== Glycine max 60S acidic ribosomal protein P0 (LOC100777482) ==

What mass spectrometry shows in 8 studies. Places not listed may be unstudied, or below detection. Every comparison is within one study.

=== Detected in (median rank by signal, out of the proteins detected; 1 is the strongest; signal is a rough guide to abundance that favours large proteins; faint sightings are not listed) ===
- root; no. 120 of 5500 (1 study)
- radicle; no. 100 of 3100 (1 study)
- alternative protein food; no. 140 of 4300 (1 study)
- seed; no. 190 of 3500 (1 study)
- leaf; no. 380 of 1800 (4 studies, 260 to 730)
- leaf (Glycine max with Tetranychus urticae); no. 480 of 840 (1 study)